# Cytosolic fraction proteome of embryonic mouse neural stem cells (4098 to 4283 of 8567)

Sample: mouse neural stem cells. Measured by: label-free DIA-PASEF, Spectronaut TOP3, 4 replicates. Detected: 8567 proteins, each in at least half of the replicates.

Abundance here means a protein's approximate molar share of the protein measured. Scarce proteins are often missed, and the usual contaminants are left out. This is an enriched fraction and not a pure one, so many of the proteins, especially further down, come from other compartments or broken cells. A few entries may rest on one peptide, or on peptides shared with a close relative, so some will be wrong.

rank	gene	protein	share (ppm)	found_in	annotated_in
4098	Ttc9c	Tetratricopeptide repeat protein 9C	23	4/4	
4099	Plod1	Procollagen-lysine,2-oxoglutarate 5-dioxygenase 1	23	4/4	rough endoplasmic reticulum membrane
4100	Dido1	Death-inducer obliterator 1	23	4/4	cytoplasm and nucleus
4101	Kctd20	BTB/POZ domain-containing protein KCTD20	23	4/4	cytoplasm
4102	Derpc	Decreased expression in renal and prostate cancer protein	23	4/4	nucleus
4103	Mrpl21	Large ribosomal subunit protein bL21m	23	4/4	mitochondrion
4104	Ercc1	DNA excision repair protein ERCC-1	23	4/4	nucleus
4105	Isoc2a	Isochorismatase domain-containing protein 2A	23	4/4	cytoplasm and nucleus
4106	Shroom2	Protein Shroom2	23	4/4	apical cell membrane and cell junction
4107	Fbxo45	F-box/SPRY domain-containing protein 1	23	4/4	secreted and postsynaptic cell membrane
4108	Spcs2	Signal peptidase complex subunit 2	23	4/4	endoplasmic reticulum
4109	Mrpl1	Large ribosomal subunit protein uL1m	23	4/4	mitochondrion
4110	Jtb	Protein JTB	23	4/4	membrane and mitochondrion
4111	Alk	ALK tyrosine kinase receptor	23	4/4	cell membrane
4112	Gemin2	Gem-associated protein 2	23	4/4	nucleus and gem
4113	Mis12	Protein MIS12 homolog	23	4/4	chromosome and centromere
4114	Tbck	TBC domain-containing protein kinase-like protein	23	4/4	cytoplasm and cytoskeleton
4115	Med6	Mediator of RNA polymerase II transcription subunit 6	23	4/4	nucleus
4116	Pank4	4'-phosphopantetheine phosphatase	23	4/4	cytoplasm
4117	Setd1a	Histone-lysine N-methyltransferase SETD1A	23	4/4	nucleus and chromosome
4118	Angel2	Protein angel homolog 2	23	4/4	
4119	Fam32a	Protein FAM32A	23	4/4	nucleus
4120	Gadd45gip1	Large ribosomal subunit protein mL64	23	4/4	mitochondrion and nucleus
4121	Sgtb	Small glutamine-rich tetratricopeptide repeat-containing protein beta	23	4/4	
4122	Igfbpl1	Insulin-like growth factor-binding protein-like 1	23	4/4	secreted
4123	Ctu1	Cytoplasmic tRNA 2-thiolation protein 1	23	4/4	cytoplasm
4124	Adat3	Probable inactive tRNA-specific adenosine deaminase-like protein 3	23	4/4	
4125	Rragd	Ras-related GTP-binding protein D	23	4/4	cytoplasm and nucleus
4126	Ubp1	Upstream-binding protein 1	23	4/4	nucleus
4127	Ccnt1	Cyclin-T1	23	4/4	nucleus
4128	Myo9b	Unconventional myosin-IXb	23	4/4	cytoplasm and cell cortex
4129	Taf6l	TAF6-like RNA polymerase II p300/CBP-associated factor-associated factor 65 kDa subunit 6L	23	4/4	nucleus
4130	Dph6	Diphthine--ammonia ligase	23	4/4	
4131	Timm44	Mitochondrial import inner membrane translocase subunit TIM44	23	4/4	mitochondrion
4132	Sar1b	Small COPII coat GTPase SAR1B	23	4/4	endoplasmic reticulum and Golgi
4133	Ap1s2	AP-1 complex subunit sigma-2	23	4/4	Golgi and cytoplasmic vesicle membrane
4134	Rer1	Protein RER1	23	4/4	Golgi
4135	Slu7	Pre-mRNA-splicing factor SLU7	23	4/4	nucleus and cytoplasm
4136	Casp9	Caspase-9	23	4/4	
4137	Spns1	Protein spinster homolog 1	23	4/4	lysosome
4138	Sgf29	SAGA-associated factor 29	23	4/4	nucleus
4139	Mrpl9	Large ribosomal subunit protein bL9m	23	4/4	mitochondrion
4140	Aff4	AF4/FMR2 family member 4	23	4/4	nucleus and chromosome
4141	Dab2ip	Disabled homolog 2-interacting protein	23	4/4	cytoplasm and cell membrane
4142	Ccnb1	G2/mitotic-specific cyclin-B1	23	4/4	cytoplasm and nucleus
4143	Spice1	Spindle and centriole-associated protein 1	23	4/4	cytoplasm and cytoskeleton
4144	Utp6	U3 small nucleolar RNA-associated protein 6 homolog	23	4/4	nucleus and nucleolus
4145	Cwc25	Pre-mRNA-splicing factor CWC25 homolog	23	4/4	nucleus
4146	Cnih4	Protein cornichon homolog 4	23	4/4	membrane and endoplasmic reticulum
4147	Sapcd2	Suppressor APC domain-containing protein 2	23	4/4	cytoplasm and nucleus
4148	Frzb	Secreted frizzled-related protein 3	23	4/4	secreted
4149	Wdr33	pre-mRNA 3' end processing protein WDR33	23	4/4	nucleus
4150	Men1	Menin	23	4/4	nucleus
4151	Q8K039	Uncharacterized protein KIAA1143 homolog	23	4/4	
4152	Etv6	Transcription factor ETV6	23	4/4	nucleus
4153	Nkap	NF-kappa-B-activating protein	23	4/4	nucleus
4154	Myo1d	Unconventional myosin-Id	23	4/4	cytoplasm and perikaryon
4155	Gnpat	Dihydroxyacetone phosphate acyltransferase	23	4/4	peroxisome
4156	Gpbp1	Vasculin	23	4/4	nucleus
4157	Arl6	ADP-ribosylation factor-like protein 6	23	4/4	cell projection and cilium membrane
4158	Katnal1	Katanin p60 ATPase-containing subunit A-like 1	23	4/4	cytoplasm and cytoskeleton
4159	Sorbs1	Sorbin and SH3 domain-containing protein 1	23	4/4	cell junction and adherens junction
4160	Fsaf1	40S small subunit processome assembly factor 1	23	4/4	chromosome and nucleus
4161	Kctd12	BTB/POZ domain-containing protein KCTD12	23	4/4	presynaptic cell membrane and postsynaptic cell membrane
4162	Golm1	Golgi membrane protein 1	23	4/4	Golgi
4163	Ergic3	Endoplasmic reticulum-Golgi intermediate compartment protein 3	23	4/4	endoplasmic reticulum and Golgi
4164	Pja2	E3 ubiquitin-protein ligase Praja-2	23	4/4	cytoplasm and cell membrane
4165	Prxl2a	Peroxiredoxin-like 2A	23	4/4	cytoplasm and secreted
4166	Ep400	E1A-binding protein p400	23	4/4	nucleus
4167	Tom1l1	TOM1-like protein 1	23	4/4	Golgi and endosome membrane
4168	Fra10ac1	Protein FRA10AC1 homolog	23	4/4	nucleus
4169	Ccdc59	Thyroid transcription factor 1-associated protein 26	23	4/4	nucleus
4170	Virma	Protein virilizer homolog	23	4/4	nucleus and nucleoplasm
4171	Zfp37	Zinc finger protein 37	23	4/4	nucleus
4172	Gstm2	Glutathione S-transferase Mu 2	22	4/4	cytoplasm
4173	Ndufa11	NADH dehydrogenase [ubiquinone] 1 alpha subcomplex subunit 11	22	4/4	mitochondrion
4174	Fxyd6	FXYD domain-containing ion transport regulator 6	22	4/4	cell membrane
4175	Trp53i11	Tumor protein p53-inducible protein 11	22	4/4	membrane
4176	Faap100	Fanconi anemia core complex-associated protein 100	22	4/4	nucleus
4177	Mrtfa	Myocardin-related transcription factor A	22	4/4	cytoplasm and nucleus
4178	Ift81	Intraflagellar transport protein 81 homolog	22	4/4	cell projection and cilium
4179	Hibadh	3-hydroxyisobutyrate dehydrogenase, mitochondrial	22	4/4	mitochondrion
4180	Fads2	Acyl-CoA 6-desaturase	22	4/4	endoplasmic reticulum
4181	Dhx57	Putative ATP-dependent RNA helicase DHX57	22	4/4	
4182	Med19	Mediator of RNA polymerase II transcription subunit 19	22	4/4	nucleus
4183	Capg	Macrophage-capping protein	22	4/4	nucleus and cytoplasm
4184	Sac3d1	SAC3 domain-containing protein 1	22	4/4	cytoplasm and cytoskeleton
4185	Polr1f	DNA-directed RNA polymerase I subunit RPA43	22	4/4	nucleus and nucleolus
4186	Golt1b	Vesicle transport protein GOT1B	22	4/4	Golgi
4187	Stambp	STAM-binding protein	22	4/4	nucleus and membrane
4188	Cav2	Caveolin-2	22	4/4	nucleus and cytoplasm
4189	Scamp3	Secretory carrier-associated membrane protein 3	22	4/4	membrane
4190	Tacc1	Transforming acidic coiled-coil-containing protein 1	22	4/4	cytoplasm and nucleus
4191	Alkbh1	Nucleic acid dioxygenase ALKBH1	22	4/4	nucleus
4192	Tmem94	Transmembrane protein 94	22	3/4	endoplasmic reticulum
4193	Ikbkb	Inhibitor of nuclear factor kappa-B kinase subunit beta	22	4/4	cytoplasm and nucleus
4194	Dmwd	Dystrophia myotonica WD repeat-containing protein	22	4/4	cytoplasm and nucleus
4195	Mbtd1	MBT domain-containing protein 1	22	4/4	nucleus and chromosome
4196	Rap2c	Ras-related protein Rap-2c	22	4/4	cytoplasm and recycling endosome membrane
4197	Bcl2l2	Bcl-2-like protein 2	22	4/4	mitochondrion
4198	Mcoln3	Mucolipin-3	22	4/4	early endosome membrane and late endosome membrane
4199	Hspg2	Basement membrane-specific heparan sulfate proteoglycan core protein	22	4/4	secreted and extracellular space
4200	Tmed4	Transmembrane emp24 domain-containing protein 4	22	4/4	endoplasmic reticulum
4201	Smyd4	Protein-lysine N-methyltransferase SMYD4	22	4/4	nucleus and cytoplasm
4202	Ireb2	Iron-responsive element-binding protein 2	22	4/4	cytoplasm
4203	Tnc	Tenascin	22	4/4	secreted and extracellular space
4204	Nop53	Ribosome biogenesis protein NOP53	22	4/4	nucleus and nucleolus
4205	Dgkz	Diacylglycerol kinase zeta	22	4/4	nucleus and cytoplasm
4206	Ufsp2	Ufm1-specific protease 2	22	4/4	endoplasmic reticulum and cytoplasm
4207	Mier3	Mesoderm induction early response protein 3	22	4/4	nucleus
4208	Ptprq	Phosphatidylinositol phosphatase PTPRQ	22	4/4	cell projection and stereocilium
4209	Aebp2	Zinc finger protein AEBP2	22	4/4	nucleus
4210	Fkbp15	FK506-binding protein 15	22	4/4	cytoplasm and cell projection
4211	Strada	STE20-related kinase adapter protein alpha	22	4/4	nucleus and cytoplasm
4212	Golph3l	Golgi phosphoprotein 3-like	22	4/4	Golgi
4213	Capn15	Calpain-15	22	4/4	
4214	Sec63	Translocation protein SEC63 homolog	22	4/4	endoplasmic reticulum
4215	Pam16	Mitochondrial import inner membrane translocase subunit TIM16	22	4/4	mitochondrion
4216	Micos10	MICOS complex subunit Mic10	22	4/4	mitochondrion
4217	Nkrf	NF-kappa-B-repressing factor	22	4/4	nucleus and nucleolus
4218	Znf830	Zinc finger protein 830	22	4/4	nucleus and chromosome
4219	Akap8l	A-kinase anchor protein 8-like	22	4/4	nucleus and pml body
4220	Nt5c3a	Cytosolic 5'-nucleotidase 3A	22	4/4	cytoplasm
4221	Ero1a	ERO1-like protein alpha	22	4/4	endoplasmic reticulum and Golgi
4222	Sacs	Sacsin	22	4/4	cytoplasm
4223	Tspan18	Tetraspanin-18	22	4/4	membrane
4224	Nefm	Neurofilament medium polypeptide	22	4/4	cytoplasm and cytoskeleton
4225	Dnajc5	DnaJ homolog subfamily C member 5	22	4/4	cytoplasm and cytosol
4226	C2cd5	C2 domain-containing protein 5	22	4/4	cytoplasmic vesicle membrane and cytoplasm
4227	Rplp1	Large ribosomal subunit protein P1	22	4/4	
4228	Fxn	Frataxin, mitochondrial	22	4/4	mitochondrion and cytoplasm
4229	Blm	RecQ-like DNA helicase BLM	22	4/4	nucleus
4230	Phkg2	Phosphorylase b kinase gamma catalytic chain, liver/testis isoform	22	4/4	
4231	Nub1	NEDD8 ultimate buster 1	22	4/4	nucleus
4232	Tsc1	Hamartin	22	4/4	lysosome and cytoplasm
4233	Brpf1	Peregrin	22	4/4	nucleus and chromosome
4234	Lrrc63	Leucine-rich repeat-containing protein 63	22	4/4	
4235	Vps53	Vacuolar protein sorting-associated protein 53 homolog	22	4/4	Golgi and endosome membrane
4236	Cluap1	Clusterin-associated protein 1	22	4/4	cell projection and cilium
4237	Med29	Mediator of RNA polymerase II transcription subunit 29	22	4/4	nucleus
4238	Stt3b	Dolichyl-diphosphooligosaccharide--protein glycosyltransferase subunit STT3B	22	4/4	endoplasmic reticulum
4239	Mecr	Enoyl-[acyl-carrier-protein] reductase, mitochondrial	22	4/4	mitochondrion
4240	Hdgfl3	Hepatoma-derived growth factor-related protein 3	22	4/4	nucleus
4241	Gmnn	Geminin	22	4/4	cytoplasm and nucleus
4242	Narf	Nuclear prelamin A recognition factor	22	4/4	nucleus
4243	Filip1	Filamin-A-interacting protein 1	22	4/4	cytoplasm and cytoskeleton
4244	Aatf	Protein AATF	22	4/4	nucleus and nucleolus
4245	Phf2	Lysine-specific demethylase PHF2	22	4/4	nucleus and nucleolus
4246	Tpgs1	Tubulin polyglutamylase complex subunit 1	22	4/4	cytoplasm and cytoskeleton
4247	Arnt2	Aryl hydrocarbon receptor nuclear translocator 2	22	4/4	nucleus
4248	Pard6g	Partitioning defective 6 homolog gamma	22	4/4	cytoplasm and cell membrane
4249	Dlg3	Disks large homolog 3	22	4/4	
4250	Aurkb	Aurora kinase B	22	4/4	nucleus and chromosome
4251	Lancl3	LanC-like protein 3	22	4/4	
4252	Pop5	Ribonuclease P/MRP protein subunit POP5	22	4/4	nucleus and nucleolus
4253	Mcat	Malonyl-CoA-acyl carrier protein transacylase, mitochondrial	22	4/4	mitochondrion
4254	Slc35b2	Adenosine 3'-phospho 5'-phosphosulfate transporter 1	22	4/4	Golgi
4255	Hccs	Holocytochrome c-type synthase	22	4/4	mitochondrion and membrane
4256	Mid1ip1	Mid1-interacting protein 1	22	4/4	nucleus and cytoplasm
4257	Q91WD4	UPF0415 protein C7orf25 homolog	22	4/4	
4258	Rcan1	Calcipressin-1	22	4/4	
4259	Q3TTL0	Uncharacterized protein C3orf38 homolog	22	4/4	
4260	Washc2	WASH complex subunit 2	22	4/4	early endosome membrane and cell membrane
4261	Pcif1	mRNA (2'-O-methyladenosine-N(6)-)-methyltransferase	22	4/4	nucleus
4262	Lrch1	Leucine-rich repeat and calponin homology domain-containing protein 1	22	4/4	cytoplasm
4263	Crebbp	Histone lysine acetyltransferase CREBBP	22	4/4	cytoplasm and nucleus
4264	Farp1	FERM, ARHGEF and pleckstrin domain-containing protein 1	22	4/4	cell membrane and synapse
4265	Rab31	Ras-related protein Rab-31	22	4/4	early endosome and Golgi
4266	Ciao2a	Cytosolic iron-sulfur assembly component 2A	22	4/4	cytoplasm
4267	Maoa	Amine oxidase [flavin-containing] A	22	4/4	mitochondrion
4268	Adar	Double-stranded RNA-specific adenosine deaminase	22	4/4	cytoplasm and nucleus
4269	Arl6ip5	PRA1 family protein 3	22	4/4	endoplasmic reticulum and cell membrane
4270	Tmem43	Transmembrane protein 43	22	4/4	endoplasmic reticulum and nucleus
4271	Ncor1	Nuclear receptor corepressor 1	22	4/4	nucleus
4272	Eci2	Enoyl-CoA delta isomerase 2	22	4/4	mitochondrion and peroxisome
4273	Sp2	Transcription factor Sp2	22	4/4	nucleus
4274	Arhgef12	Rho guanine nucleotide exchange factor 12	21	4/4	cytoplasm and membrane
4275	Sorl1	Sortilin-related receptor	21	4/4	Golgi and endosome membrane
4276	Smad5	Mothers against decapentaplegic homolog 5	21	4/4	cytoplasm and nucleus
4277	Ezh2	Histone-lysine N-methyltransferase EZH2	21	4/4	nucleus and chromosome
4278	Snx4	Sorting nexin-4	21	4/4	early endosome and early endosome membrane
4279	Tpm1	Tropomyosin alpha-1 chain	21	4/4	cytoplasm and cytoskeleton
4280	Shcbp1	SHC SH2 domain-binding protein 1	21	4/4	midbody and cytoplasm
4281	Wnk3	Serine/threonine-protein kinase WNK3	21	4/4	cytoplasm
4282	Prkag1	5'-AMP-activated protein kinase subunit gamma-1	21	4/4	
4283	Grk6	G protein-coupled receptor kinase 6	21	4/4	membrane